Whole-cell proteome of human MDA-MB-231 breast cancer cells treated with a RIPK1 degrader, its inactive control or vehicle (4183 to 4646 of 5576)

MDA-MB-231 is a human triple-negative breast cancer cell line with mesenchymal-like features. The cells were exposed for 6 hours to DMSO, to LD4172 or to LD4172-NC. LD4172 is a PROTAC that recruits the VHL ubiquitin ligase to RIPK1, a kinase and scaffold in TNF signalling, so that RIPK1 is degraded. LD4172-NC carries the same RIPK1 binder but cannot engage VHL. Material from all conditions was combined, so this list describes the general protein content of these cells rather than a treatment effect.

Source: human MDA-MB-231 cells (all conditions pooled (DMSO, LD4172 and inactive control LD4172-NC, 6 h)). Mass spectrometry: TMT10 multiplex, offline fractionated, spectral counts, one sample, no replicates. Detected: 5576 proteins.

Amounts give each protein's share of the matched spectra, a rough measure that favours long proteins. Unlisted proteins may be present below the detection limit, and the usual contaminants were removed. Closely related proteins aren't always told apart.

• CLK3, Dual specificity protein kinase CLK3; 58 ppm
• ARNT, Aryl hydrocarbon receptor nuclear translocator; 58 ppm
• SRP9, Signal recognition particle 9 kDa protein; 58 ppm
• NDUFA8, NADH dehydrogenase [ubiquinone] 1 alpha subcomplex subunit 8; 58 ppm
• CDKN1B, Cyclin-dependent kinase inhibitor 1B; 58 ppm
• RPL35, Large ribosomal subunit protein uL29; 58 ppm
• CDKN1A, Cyclin-dependent kinase inhibitor 1; 58 ppm
• POLR2I, DNA-directed RNA polymerase II subunit RPB9; 58 ppm
• KDM5A, Lysine-specific demethylase 5A; 58 ppm
• CRYZL1, Quinone oxidoreductase-like protein 1; 58 ppm
• AURKA, Aurora kinase A; 58 ppm
• KIF20A, Kinesin-like protein KIF20A; 58 ppm
• TRIM38, E3 ubiquitin-protein ligase TRIM38; 58 ppm
• MEN1, Menin; 58 ppm
• TNFRSF10A, Tumor necrosis factor receptor superfamily member 10A; 58 ppm
• NUDT19, Acyl-coenzyme A diphosphatase NUDT19; 58 ppm
• ETNK1, Ethanolamine kinase 1; 58 ppm
• TMED9, Transmembrane emp24 domain-containing protein 9; 58 ppm
• SRSF5, Serine/arginine-rich splicing factor 5; 58 ppm
• KHDRBS1, KH domain-containing, RNA-binding, signal transduction-associated protein 1; 58 ppm
• CDC42, Cell division control protein 42 homolog; 58 ppm
• MAPK3, Mitogen-activated protein kinase 3; 58 ppm
• PRKACB, cAMP-dependent protein kinase catalytic subunit beta; 58 ppm
• GSTM1, Glutathione S-transferase Mu 1; 58 ppm
• LRRC1, Leucine-rich repeat-containing protein 1; 58 ppm
• STK4, Serine/threonine-protein kinase 4; 58 ppm
• NMT2, Glycylpeptide N-tetradecanoyltransferase 2; 58 ppm
• PPP3R1, Calcineurin subunit B type 1; 58 ppm
• CBX4, E3 SUMO-protein ligase CBX4; 58 ppm
• ITGB1BP1, Integrin beta-1-binding protein 1; 58 ppm
• PCF11, Pre-mRNA cleavage complex 2 protein Pcf11; 58 ppm
• CETN3, Centrin-3; 58 ppm
• PLPBP, Pyridoxal phosphate homeostasis protein; 58 ppm
• UBXN7, UBX domain-containing protein 7; 58 ppm
• TOX4, TOX high mobility group box family member 4; 58 ppm
• CCNK, Cyclin-K; 58 ppm
• RBBP9, Serine hydrolase RBBP9; 58 ppm
• MED6, Mediator of RNA polymerase II transcription subunit 6; 58 ppm
• NOS1AP, Carboxyl-terminal PDZ ligand of neuronal nitric oxide synthase protein; 58 ppm
• MAN1A2, Mannosyl-oligosaccharide 1,2-alpha-mannosidase IB; 58 ppm
• FADS1, Acyl-CoA (8-3)-desaturase; 58 ppm
• TBC1D12, TBC1 domain family member 12; 58 ppm
• NUDT21, Cleavage and polyadenylation specificity factor subunit 5; 58 ppm
• BUD23, 18S rRNA (guanine-N(7))-methyltransferase; 58 ppm
• GSTZ1, Maleylacetoacetate isomerase; 58 ppm
• CAPN5, Calpain-5; 58 ppm
• BCAT2, Branched-chain-amino-acid aminotransferase, mitochondrial; 58 ppm
• SNRPD3, Small nuclear ribonucleoprotein Sm D3; 58 ppm
• APOL2, Apolipoprotein L2; 58 ppm
• UBE2L3, Ubiquitin-conjugating enzyme E2 L3; 58 ppm
• SEL1L, Protein sel-1 homolog 1; 58 ppm
• ZNHIT2, Zinc finger HIT domain-containing protein 2; 58 ppm
• MBD1, Methyl-CpG-binding domain protein 1; 58 ppm
• MSRA, Mitochondrial peptide methionine sulfoxide reductase; 58 ppm
• DCTN4, Dynactin subunit 4; 58 ppm
• CDC23, Cell division cycle protein 23 homolog; 58 ppm
• CASP8AP2, CASP8-associated protein 2; 58 ppm
• CIZ1, Cip1-interacting zinc finger protein; 58 ppm
• NENF, Neudesin; 58 ppm
• NOL7, U3 small nucleolar RNA-associated protein NOL7; 58 ppm
• SSR3, Translocon-associated protein subunit gamma; 58 ppm
• ITM2B, Integral membrane protein 2B; 58 ppm
• AAR2, Protein AAR2 homolog; 58 ppm
• NDUFAF1, Complex I intermediate-associated protein 30, mitochondrial; 58 ppm
• TMED5, Transmembrane emp24 domain-containing protein 5; 58 ppm
• CIAO2B, Cytosolic iron-sulfur assembly component 2B; 58 ppm
• FKBP7, Peptidyl-prolyl cis-trans isomerase FKBP7; 58 ppm
• MYL9, Myosin regulatory light polypeptide 9; 58 ppm
• RHOA, Transforming protein RhoA; 58 ppm
• ARF5, ADP-ribosylation factor 5; 58 ppm
• ABL1, Tyrosine-protein kinase ABL1; 58 ppm
• CDK5, Cyclin-dependent kinase 5; 58 ppm
• TMOD2, Tropomodulin-2; 58 ppm
• MTMR11, Myotubularin-related protein 11; 58 ppm
• UNC119B, Protein unc-119 homolog B; 58 ppm
• MCRIP1, Mapk-regulated corepressor-interacting protein 1; 58 ppm
• CGGBP1, CGG triplet repeat-binding protein 1; 58 ppm
• STIM2, Stromal interaction molecule 2; 58 ppm
• NELFA, Negative elongation factor A; 58 ppm
• NOP53, Ribosome biogenesis protein NOP53; 58 ppm
• CUEDC2, CUE domain-containing protein 2; 58 ppm
• TRABD, TraB domain-containing protein; 58 ppm
• SENP3, Sentrin-specific protease 3; 58 ppm
• ZNF644, Zinc finger protein 644; 58 ppm
• WDR55, WD repeat-containing protein 55; 58 ppm
• SUDS3, Sin3 histone deacetylase corepressor complex component SDS3; 58 ppm
• PSTPIP2, Proline-serine-threonine phosphatase-interacting protein 2; 58 ppm
• MED20, Mediator of RNA polymerase II transcription subunit 20; 58 ppm
• NMNAT1, Nicotinamide/nicotinic acid mononucleotide adenylyltransferase 1; 58 ppm
• ARNT2, Aryl hydrocarbon receptor nuclear translocator 2; 58 ppm
• GPN1, GPN-loop GTPase 1; 58 ppm
• MRS2, Magnesium transporter MRS2 homolog, mitochondrial; 58 ppm
• SEPSECS, O-phosphoseryl-tRNA(Sec) selenium transferase; 58 ppm
• ZCCHC17, Zinc finger CCHC domain-containing protein 17; 58 ppm
• PXMP2, Peroxisomal membrane protein 2; 58 ppm
• CMC2, COX assembly mitochondrial protein 2 homolog; 58 ppm
• TOPORS, E3 ubiquitin-protein ligase Topors; 58 ppm
• UFSP2, Ufm1-specific protease 2; 58 ppm
• OXSM, 3-oxoacyl-[acyl-carrier-protein] synthase, mitochondrial; 58 ppm
• MRPL22, Large ribosomal subunit protein uL22m; 58 ppm
• NHP2, H/ACA ribonucleoprotein complex subunit 2; 58 ppm
• ALKBH4, Alpha-ketoglutarate-dependent dioxygenase alkB homolog 4; 58 ppm
• ABI2, Abl interactor 2; 58 ppm
• PSD3, PH and SEC7 domain-containing protein 3; 58 ppm
• TECR, Very-long-chain enoyl-CoA reductase; 58 ppm
• PTGES, Prostaglandin E synthase; 58 ppm
• SCAMP2, Secretory carrier-associated membrane protein 2; 58 ppm
• TAPBP, Tapasin; 58 ppm
• TIMM8A, Mitochondrial import inner membrane translocase subunit Tim8 A; 58 ppm
• GPRC5A, Retinoic acid-induced protein 3; 58 ppm
• ING5, Inhibitor of growth protein 5; 58 ppm
• SLC39A7, Zinc transporter SLC39A7; 58 ppm
• PMEPA1, Protein TMEPAI; 58 ppm
• CUSTOS, Protein CUSTOS; 58 ppm
• L3HYPDH, Trans-3-hydroxy-L-proline dehydratase; 58 ppm
• DCUN1D1, DCN1-like protein 1; 58 ppm
• CAMKK2, Calcium/calmodulin-dependent protein kinase kinase 2; 58 ppm
• LGMN, Legumain; 58 ppm
• S100A13, Protein S100-A13; 58 ppm
• MIEN1, Migration and invasion enhancer 1; 58 ppm
• MND1, Meiotic nuclear division protein 1 homolog; 58 ppm
• HINT2, Adenosine 5'-monophosphoramidase HINT2; 58 ppm
• MRPL46, Large ribosomal subunit protein mL46; 58 ppm
• DNAJC5, DnaJ homolog subfamily C member 5; 58 ppm
• VPS37B, Vacuolar protein sorting-associated protein 37B; 58 ppm
• VTA1, Vacuolar protein sorting-associated protein VTA1 homolog; 58 ppm
• DYNLRB1, Dynein light chain roadblock-type 1; 58 ppm
• NXT2/NXT1, NTF2-related export protein 2; 58 ppm
• EXOSC5, Exosome complex component RRP46; 58 ppm
• RAB20, Ras-related protein Rab-20; 58 ppm
• DPM3, Dolichol-phosphate mannosyltransferase subunit 3; 58 ppm
• COMMD3, COMM domain-containing protein 3; 58 ppm
• RABAC1, Prenylated Rab acceptor protein 1; 58 ppm
• EXOSC1, Exosome complex component CSL4; 58 ppm
• DCUN1D3, DCN1-like protein 3; 58 ppm
• JMJD6, Bifunctional arginine demethylase and lysyl-hydroxylase JMJD6; 58 ppm
• RNF220, E3 ubiquitin-protein ligase RNF220; 58 ppm
• GTF2A1, Transcription initiation factor IIA subunit 1; 58 ppm
• EIF4E2, Eukaryotic translation initiation factor 4E type 2; 58 ppm
• VAMP4, Vesicle-associated membrane protein 4; 58 ppm
• NDUFS3, NADH dehydrogenase [ubiquinone] iron-sulfur protein 3, mitochondrial; 58 ppm
• ATP6AP2, Renin receptor; 58 ppm
• SNRPC, U1 small nuclear ribonucleoprotein C; 58 ppm
• SDC1, Syndecan-1; 58 ppm
• CD9, CD9 antigen; 58 ppm
• CD82, CD82 antigen; 58 ppm
• ATP5F1D, ATP synthase F(1) complex subunit delta, mitochondrial; 58 ppm
• CDA, Cytidine deaminase; 58 ppm
• PFN2, Profilin-2; 58 ppm
• METAP1, Methionine aminopeptidase 1; 58 ppm
• CYBRD1, Plasma membrane ascorbate-dependent reductase CYBRD1; 58 ppm
• CASP7, Caspase-7; 58 ppm
• UBE2G2, Ubiquitin-conjugating enzyme E2 G2; 58 ppm
• UFM1, Ubiquitin-fold modifier 1; 58 ppm
• RPS24, Small ribosomal subunit protein eS24; 58 ppm
• MRPS11, Small ribosomal subunit protein uS11m; 58 ppm
• SP3, Transcription factor Sp3; 58 ppm
• TRAM2, Translocating chain-associated membrane protein 2; 58 ppm
• RSU1, Ras suppressor protein 1; 58 ppm
• HMGN3, High mobility group nucleosome-binding domain-containing protein 3; 58 ppm
• MLF2, Myeloid leukemia factor 2; 58 ppm
• UBE2S, Ubiquitin-conjugating enzyme E2 S; 58 ppm
• CENPH, Centromere protein H; 58 ppm
• BOLA2, BolA-like protein 2; 58 ppm
• RPP30, Ribonuclease P protein subunit p30; 58 ppm
• STRIP1, Striatin-interacting protein 1; 58 ppm
• ARMCX5, Armadillo repeat-containing X-linked protein 5; 58 ppm
• GOLM2, Protein GOLM2; 58 ppm
• WDR73, Integrator complex assembly factor WDR73; 58 ppm
• SHQ1, Protein SHQ1 homolog; 58 ppm
• OGFOD3, 2-oxoglutarate and iron-dependent oxygenase domain-containing protein 3; 58 ppm
• BLOC1S2, Biogenesis of lysosome-related organelles complex 1 subunit 2; 58 ppm
• SMARCD3, SWI/SNF-related matrix-associated actin-dependent regulator of chromatin subfamily D member 3; 58 ppm
• KYAT3, Kynurenine--oxoglutarate transaminase 3; 58 ppm
• MFSD6, Major facilitator superfamily domain-containing protein 6; 58 ppm
• FRA10AC1, Protein FRA10AC1; 58 ppm
• MOB1B/MOB1A, MOB kinase activator 1B; 58 ppm
• PHF5A, PHD finger-like domain-containing protein 5A; 58 ppm
• RABEPK, Rab9 effector protein with kelch motifs; 58 ppm
• RELL1, RELT-like protein 1; 58 ppm
• LYSMD2, LysM and putative peptidoglycan-binding domain-containing protein 2; 58 ppm
• CCDC117, Coiled-coil domain-containing protein 117; 58 ppm
• ASXL1, Polycomb group protein ASXL1; 58 ppm
• KIAA2013, Uncharacterized protein KIAA2013; 58 ppm
• PHACTR4, Phosphatase and actin regulator 4; 58 ppm
• PUSL1, tRNA pseudouridine synthase-like 1; 58 ppm
• FAM177A1, Protein FAM177A1; 58 ppm
• RUSC2, AP-4 complex accessory subunit RUSC2; 58 ppm
• CARNMT1, Carnosine N-methyltransferase; 58 ppm
• CHCHD4, Mitochondrial intermembrane space import and assembly protein 40; 58 ppm
• MRPL50, Large ribosomal subunit protein mL50; 58 ppm
• ABHD17B, Alpha/beta hydrolase domain-containing protein 17B; 58 ppm
• PXDC1, PX domain-containing protein 1; 58 ppm
• DPH5, Diphthine methyl ester synthase; 58 ppm
• INTS11, Integrator complex subunit 11; 58 ppm
• PURA, Transcriptional activator protein Pur-alpha; 58 ppm
• KDSR, 3-ketodihydrosphingosine reductase; 58 ppm
• ZFP36L1, mRNA decay activator protein ZFP36L1; 58 ppm
• GALNT1, Polypeptide N-acetylgalactosaminyltransferase 1; 58 ppm
• BST2, Bone marrow stromal antigen 2; 58 ppm
• MAP4K2, Mitogen-activated protein kinase kinase kinase kinase 2; 58 ppm
• FADD, FAS-associated death domain protein; 58 ppm
• TMED1, Transmembrane emp24 domain-containing protein 1; 58 ppm
• ARFRP1, ADP-ribosylation factor-related protein 1; 58 ppm
• RUNX2, Runt-related transcription factor 2; 58 ppm
• KIF22, Kinesin-like protein KIF22; 58 ppm
• RGN, Regucalcin; 58 ppm
• TSN, Translin; 58 ppm
• NDUFA9, NADH dehydrogenase [ubiquinone] 1 alpha subcomplex subunit 9, mitochondrial; 58 ppm
• AP5B1, AP-5 complex subunit beta-1; 58 ppm
• VMA21, Vacuolar ATPase assembly integral membrane protein VMA21; 58 ppm
• MIX23, Protein MIX23; 58 ppm
• TP53I3, Quinone oxidoreductase PIG3; 58 ppm
• HSD17B12, Very-long-chain 3-oxoacyl-CoA reductase; 58 ppm
• ESCO2, N-acetyltransferase ESCO2; 58 ppm
• EMC4, ER membrane protein complex subunit 4; 58 ppm
• EARS2, Nondiscriminating glutamyl-tRNA synthetase EARS2, mitochondrial; 58 ppm
• COA6, Cytochrome c oxidase assembly factor 6 homolog; 58 ppm
• SNAPC4, snRNA-activating protein complex subunit 4; 58 ppm
• DDX59, Probable ATP-dependent RNA helicase DDX59; 58 ppm
• MRPL43, Large ribosomal subunit protein mL43; 58 ppm
• C19orf47, Uncharacterized protein C19orf47; 58 ppm
• ZNF579, Zinc finger protein 579; 58 ppm
• GATD1, Glutamine amidotransferase-like class 1 domain-containing protein 1; 58 ppm
• SECISBP2, Selenocysteine insertion sequence-binding protein 2; 58 ppm
• MPHOSPH6, M-phase phosphoprotein 6; 58 ppm
• MPHOSPH9, M-phase phosphoprotein 9; 58 ppm
• ATF6B, Cyclic AMP-dependent transcription factor ATF-6 beta; 58 ppm
• TRIR, Telomerase RNA component interacting RNase; 58 ppm
• TBC1D9, TBC1 domain family member 9; 58 ppm
• SIKE1, Suppressor of IKBKE 1; 58 ppm
• WDR83, WD repeat domain-containing protein 83; 58 ppm
• PDCD10, Programmed cell death protein 10; 58 ppm
• RNF126, E3 ubiquitin-protein ligase RNF126; 58 ppm
• MLST8, Target of rapamycin complex subunit LST8; 58 ppm
• DDA1, DET1- and DDB1-associated protein 1; 58 ppm
• YJU2, Splicing factor YJU2; 58 ppm
• FUNDC2, FUN14 domain-containing protein 2; 58 ppm
• TRIM4, E3 ubiquitin-protein ligase TRIM4; 58 ppm
• UNK, RING finger protein unkempt homolog; 58 ppm
• FTO, Alpha-ketoglutarate-dependent dioxygenase FTO; 58 ppm
• ARHGAP39, Rho GTPase-activating protein 39; 58 ppm
• PITHD1, PITH domain-containing protein 1; 58 ppm
• COMMD5, COMM domain-containing protein 5; 58 ppm
• SRR, Serine racemase; 58 ppm
• HDHD2, Haloacid dehalogenase-like hydrolase domain-containing protein 2; 58 ppm
• UPF3A, Regulator of nonsense transcripts 3A; 58 ppm
• ATG5, Autophagy protein 5; 58 ppm
• PPIL3, Peptidyl-prolyl cis-trans isomerase-like 3; 58 ppm
• MED15, Mediator of RNA polymerase II transcription subunit 15; 58 ppm
• VSTM2L, V-set and transmembrane domain-containing protein 2-like protein; 58 ppm
• NSMCE2, E3 SUMO-protein ligase NSE2; 58 ppm
• TSR2, Pre-rRNA-processing protein TSR2 homolog; 58 ppm
• HJURP, Holliday junction recognition protein; 58 ppm
• TENT4B, Terminal nucleotidyltransferase 4B; 58 ppm
• FBXO22, F-box only protein 22; 58 ppm
• FBH1, F-box DNA helicase 1; 58 ppm
• RDH11, Retinol dehydrogenase 11; 58 ppm
• ZFAND1, AN1-type zinc finger protein 1; 58 ppm
• GTF3C2, General transcription factor 3C polypeptide 2; 58 ppm
• OVCA2, Esterase OVCA2; 58 ppm
• AP3S1, AP-3 complex subunit sigma-1; 58 ppm
• GTF2H4, General transcription factor IIH subunit 4; 58 ppm
• TANK, TRAF family member-associated NF-kappa-B activator; 58 ppm
• MYDGF, Myeloid-derived growth factor; 58 ppm
• ABHD14B, Putative protein-lysine deacylase ABHD14B; 58 ppm
• WBP2, WW domain-binding protein 2; 58 ppm
• ERGIC1, Endoplasmic reticulum-Golgi intermediate compartment protein 1; 58 ppm
• UTP4, U3 small nucleolar RNA-associated protein 4 homolog; 58 ppm
• TBRG4, FAST kinase domain-containing protein 4; 58 ppm
• MCUR1, Mitochondrial calcium uniporter regulator 1; 58 ppm
• RPE, Ribulose-phosphate 3-epimerase; 58 ppm
• SARAF, Store-operated calcium entry-associated regulatory factor; 58 ppm
• GALM, Galactose mutarotase; 58 ppm
• RMI2, RecQ-mediated genome instability protein 2; 58 ppm
• CHMP6, Charged multivesicular body protein 6; 58 ppm
• SMARCD1, SWI/SNF-related matrix-associated actin-dependent regulator of chromatin subfamily D member 1; 58 ppm
• TLK1, Serine/threonine-protein kinase tousled-like 1; 58 ppm
• COQ6, Ubiquinone biosynthesis monooxygenase COQ6, mitochondrial; 58 ppm
• BRD3, Bromodomain-containing protein 3; 58 ppm
• NME3, Nucleoside diphosphate kinase 3; 58 ppm
• NRG1, Pro-neuregulin-1, membrane-bound isoform; 58 ppm
• CEBPZ, CCAAT/enhancer-binding protein zeta; 58 ppm
• RBPJ, Recombining binding protein suppressor of hairless; 58 ppm
• GABPB1, GA-binding protein subunit beta-1; 58 ppm
• EHHADH, Peroxisomal bifunctional enzyme; 58 ppm
• TROAP, Tastin; 58 ppm
• CDC20, Cell division cycle protein 20 homolog; 58 ppm
• BNIP3, BCL2/adenovirus E1B 19 kDa protein-interacting protein 3; 58 ppm
• TCIRG1, V-type proton ATPase 116 kDa subunit a 3; 58 ppm
• BTN3A2, Butyrophilin subfamily 3 member A2; 58 ppm
• ASAH1, Acid ceramidase; 58 ppm
• NCOA4, Nuclear receptor coactivator 4; 58 ppm
• EXOSC2, Exosome complex component RRP4; 58 ppm
• NFYC, Nuclear transcription factor Y subunit gamma; 58 ppm
• DAG1, Dystroglycan 1; 58 ppm
• NPAT, Protein NPAT; 58 ppm
• GALNT3, Polypeptide N-acetylgalactosaminyltransferase 3; 58 ppm
• RASA3, Ras GTPase-activating protein 3; 58 ppm
• GPSM2, G-protein-signaling modulator 2; 58 ppm
• PIP4K2B, Phosphatidylinositol 5-phosphate 4-kinase type-2 beta; 58 ppm
• TNIP1, TNFAIP3-interacting protein 1; 58 ppm
• CDK7, Cyclin-dependent kinase 7; 58 ppm
• SLC1A4, Neutral amino acid transporter A; 58 ppm
• PTPN9, Tyrosine-protein phosphatase non-receptor type 9; 58 ppm
• ACADSB, Short/branched chain specific acyl-CoA dehydrogenase, mitochondrial; 58 ppm
• SOX9, Transcription factor SOX-9; 58 ppm
• POLD2, DNA polymerase delta subunit 2; 58 ppm
• RGS3, Regulator of G-protein signaling 3; 58 ppm
• MTHFS, 5-formyltetrahydrofolate cyclo-ligase; 58 ppm
• NUDT2, Bis(5'-nucleosyl)-tetraphosphatase [asymmetrical]; 58 ppm
• DNA2, DNA replication ATP-dependent helicase/nuclease DNA2; 58 ppm
• PCBD1, Pterin-4-alpha-carbinolamine dehydratase; 58 ppm
• PPP3CC, Serine/threonine-protein phosphatase 2B catalytic subunit gamma isoform; 58 ppm
• IDH3G, Isocitrate dehydrogenase [NAD] subunit gamma, mitochondrial; 58 ppm
• BRCA2, Breast cancer type 2 susceptibility protein; 58 ppm
• CCNH, Cyclin-H; 58 ppm
• MNAT1, CDK-activating kinase assembly factor MAT1; 58 ppm
• CDH4, Cadherin-4; 58 ppm
• POLE2, DNA polymerase epsilon subunit 2; 58 ppm
• ATP6V0D1, V-type proton ATPase subunit d 1; 58 ppm
• BLTP2, Bridge-like lipid transfer protein family member 2; 58 ppm
• LARS2, Leucine--tRNA ligase, mitochondrial; 58 ppm
• ERMP1, Endoplasmic reticulum metallopeptidase 1; 58 ppm
• RFWD3, E3 ubiquitin-protein ligase RFWD3; 58 ppm
• AP1AR, AP-1 complex-associated regulatory protein; 58 ppm
• KAZN, Kazrin; 58 ppm
• SLFN13, Schlafen family member 13; 58 ppm
• FMN1, Formin-1; 58 ppm
• NCAPH2, Condensin-2 complex subunit H2; 58 ppm
• RCSD1, CapZ-interacting protein; 58 ppm
• NEPRO, Nucleolus and neural progenitor protein; 58 ppm
• ALKBH5, RNA demethylase ALKBH5; 58 ppm
• PSRC1, Proline/serine-rich coiled-coil protein 1; 58 ppm
• RNASEH2B, Ribonuclease H2 subunit B; 58 ppm
• CNST, Consortin; 58 ppm
• FAM111B, Serine protease FAM111B; 58 ppm
• DHRS13, Dehydrogenase/reductase SDR family member 13; 58 ppm
• ANKRD13D, Ankyrin repeat domain-containing protein 13D; 58 ppm
• STXBP4, Syntaxin-binding protein 4; 58 ppm
• CENPU, Centromere protein U; 58 ppm
• CYB5R4, Cytochrome b5 reductase 4; 58 ppm
• PARS2, Probable proline--tRNA ligase, mitochondrial; 58 ppm
• MAGI3, Membrane-associated guanylate kinase, WW and PDZ domain-containing protein 3; 58 ppm
• ESCO1, N-acetyltransferase ESCO1; 58 ppm
• PGM5, Phosphoglucomutase-like protein 5; 58 ppm
• ZKSCAN8, Zinc finger protein with KRAB and SCAN domains 8; 58 ppm
• CYTH1, Cytohesin-1; 58 ppm
• SHB, SH2 domain-containing adapter protein B; 58 ppm
• STIL, SCL-interrupting locus protein; 58 ppm
• SURF2, Surfeit locus protein 2; 58 ppm
• TRADD, Tumor necrosis factor receptor type 1-associated DEATH domain protein; 58 ppm
• TARBP2, RISC-loading complex subunit TARBP2; 58 ppm
• OASL, 2'-5'-oligoadenylate synthase-like protein; 58 ppm
• TRIP4, Activating signal cointegrator 1; 58 ppm
• ETFDH, Electron transfer flavoprotein-ubiquinone oxidoreductase, mitochondrial; 58 ppm
• ODF2, Outer dense fiber protein 2; 58 ppm
• GUK1, Guanylate kinase; 58 ppm
• CYP51A1, Lanosterol 14-alpha demethylase; 58 ppm
• FAM98C, Protein FAM98C; 58 ppm
• MTHFSD, Methenyltetrahydrofolate synthase domain-containing protein; 58 ppm
• CCDC14, Coiled-coil domain-containing protein 14; 58 ppm
• KLHL22, Kelch-like protein 22; 58 ppm
• KLHL26, Kelch-like protein 26; 58 ppm
• CDCA8, Borealin; 58 ppm
• STAT6, Signal transducer and activator of transcription 6; 58 ppm
• BUD31, Protein BUD31 homolog; 58 ppm
• IL6ST, Interleukin-6 receptor subunit beta; 58 ppm
• TYW5, tRNA wybutosine-synthesizing protein 5; 58 ppm
• ZFYVE19, Abscission/NoCut checkpoint regulator; 58 ppm
• UHRF2, E3 ubiquitin-protein ligase UHRF2; 58 ppm
• EHMT1, Histone-lysine N-methyltransferase EHMT1; 58 ppm
• ZMYM2, Zinc finger MYM-type protein 2; 58 ppm
• MED13, Mediator of RNA polymerase II transcription subunit 13; 58 ppm
• L1RE1, LINE-1 retrotransposable element ORF1 protein; 58 ppm
• PHF8, Histone lysine demethylase PHF8; 58 ppm
• ATP11B, Phospholipid-transporting ATPase IF; 58 ppm
• FAM83G, Protein FAM83G; 58 ppm
• LRRC8C, Volume-regulated anion channel subunit LRRC8C; 58 ppm
• SAC3D1, SAC3 domain-containing protein 1; 58 ppm
• ZSWIM8, Zinc finger SWIM domain-containing protein 8; 58 ppm
• MPHOSPH10, U3 small nucleolar ribonucleoprotein protein MPP10; 58 ppm
• TRAFD1, TRAF-type zinc finger domain-containing protein 1; 58 ppm
• PLD2, Phospholipase D2; 58 ppm
• IRAK2, Interleukin-1 receptor-associated kinase-like 2; 58 ppm
• FIBP, Acidic fibroblast growth factor intracellular-binding protein; 58 ppm
• B4GAT1, Beta-1,4-glucuronyltransferase 1; 58 ppm
• PMM1, Phosphomannomutase 1; 58 ppm
• SAMD9L, Sterile alpha motif domain-containing protein 9-like; 58 ppm
• GGCX, Vitamin K-dependent gamma-carboxylase; 58 ppm
• UGGT2, UDP-glucose:glycoprotein glucosyltransferase 2; 58 ppm
• CLTCL1, Clathrin heavy chain 2; 58 ppm
• LRP6, Low-density lipoprotein receptor-related protein 6; 58 ppm
• SRC, Proto-oncogene tyrosine-protein kinase Src; 58 ppm
• CPS1, Carbamoyl-phosphate synthase [ammonia], mitochondrial; 58 ppm
• TLE1, Transducin-like enhancer protein 1; 58 ppm
• YTHDF1, YTH domain-containing family protein 1; 58 ppm
• SMAD3, Mothers against decapentaplegic homolog 3; 58 ppm
• DVL1/DVL1P1, Segment polarity protein dishevelled homolog DVL-1; 58 ppm
• ARHGAP10, Rho GTPase-activating protein 10; 58 ppm
• RAB43, Ras-related protein Rab-43; 58 ppm
• MAPK9, Mitogen-activated protein kinase 9; 58 ppm
• NOTCH1, Neurogenic locus notch homolog protein 1; 58 ppm
• LRP8, Low-density lipoprotein receptor-related protein 8; 58 ppm
• KANK1, KN motif and ankyrin repeat domain-containing protein 1; 58 ppm
• MAPRE2, Microtubule-associated protein RP/EB family member 2; 58 ppm
• RBM26, RNA-binding protein 26; 58 ppm
• IQSEC1, IQ motif and SEC7 domain-containing protein 1; 58 ppm
• RUFY3, Protein RUFY3; 58 ppm
• CHMP2A, Charged multivesicular body protein 2a; 58 ppm
• TSPAN6, Tetraspanin-6; 58 ppm
• SSNA1, Microtubule nucleation factor SSNA1; 58 ppm
• FER, Tyrosine-protein kinase Fer; 58 ppm
• ITGB2, Integrin beta-2; 58 ppm
• FABP3, Fatty acid-binding protein, heart; 58 ppm
• TACSTD2, Tumor-associated calcium signal transducer 2; 58 ppm
• FBXO45, F-box/SPRY domain-containing protein 1; 58 ppm
• POLR2M, DNA-directed RNA polymerase II subunit GRINL1A; 58 ppm
• COL6A3, Collagen alpha-3(VI) chain; 58 ppm
• TRIM27, Zinc finger protein RFP; 58 ppm
• NQO2, Ribosyldihydronicotinamide dehydrogenase [quinone]; 58 ppm
• TMEM11, Transmembrane protein 11, mitochondrial; 58 ppm
• SCO2, Protein SCO2 homolog, mitochondrial; 58 ppm
• MX2, Interferon-induced GTP-binding protein Mx2; 58 ppm
• FECH, Ferrochelatase, mitochondrial; 58 ppm
• ATP5PB, ATP synthase peripheral stalk subunit b, mitochondrial; 58 ppm
• TBXAS1, Thromboxane-A synthase; 58 ppm
• APC, Adenomatous polyposis coli protein; 58 ppm
• YY1, Transcriptional repressor protein YY1; 58 ppm
• MGAT1, Alpha-1,3-mannosyl-glycoprotein 2-beta-N-acetylglucosaminyltransferase; 58 ppm
• GTF2H1, General transcription factor IIH subunit 1; 58 ppm
• PPP1R3D, Protein phosphatase 1 regulatory subunit 3D; 58 ppm
• CDS2, Phosphatidate cytidylyltransferase 2; 58 ppm
• NSA2, Ribosome biogenesis protein NSA2 homolog; 58 ppm
• ZFPL1, Zinc finger protein-like 1; 58 ppm
• ZNRD2, Protein ZNRD2; 58 ppm
• SH3BP5, SH3 domain-binding protein 5; 58 ppm
• LY75, Lymphocyte antigen 75; 58 ppm
• NDUFS2, NADH dehydrogenase [ubiquinone] iron-sulfur protein 2, mitochondrial; 58 ppm
• CDC45, Cell division control protein 45 homolog; 58 ppm
• ERAL1, GTPase Era, mitochondrial; 58 ppm
• CIAO1, Probable cytosolic iron-sulfur protein assembly protein CIAO1; 58 ppm
• USP1, Ubiquitin carboxyl-terminal hydrolase 1; 58 ppm
• SLIT2, Slit homolog 2 protein; 58 ppm
• DDHD2, Triacylglycerol hydrolase DDHD2; 58 ppm
• PHF14, PHD finger protein 14; 58 ppm
• DKK1, Dickkopf-related protein 1; 58 ppm
• GLCE, D-glucuronyl C5-epimerase; 58 ppm
• ABLIM3, Actin-binding LIM protein 3; 58 ppm
• KDM4B, Lysine-specific demethylase 4B; 58 ppm
• SCAF4, SR-related and CTD-associated factor 4; 58 ppm
• SNUPN, Snurportin-1; 58 ppm
• MAEA, E3 ubiquitin-protein transferase MAEA; 58 ppm
• ITPK1, Inositol-tetrakisphosphate 1-kinase; 58 ppm
• GPRIN1, G protein-regulated inducer of neurite outgrowth 1; 58 ppm
• ZFYVE1, Zinc finger FYVE domain-containing protein 1; 58 ppm
• DROSHA, Ribonuclease 3; 58 ppm
• SIRT7, NAD-dependent protein deacetylase sirtuin-7; 58 ppm
• UTP3, Something about silencing protein 10; 58 ppm
• TMEM9B, Transmembrane protein 9B; 58 ppm
• EXOSC4, Exosome complex component RRP41; 58 ppm
• SSU72, RNA polymerase II subunit A C-terminal domain phosphatase SSU72; 58 ppm
• ABCB6, ATP-binding cassette sub-family B member 6; 58 ppm
• MRM3, rRNA methyltransferase 3, mitochondrial; 58 ppm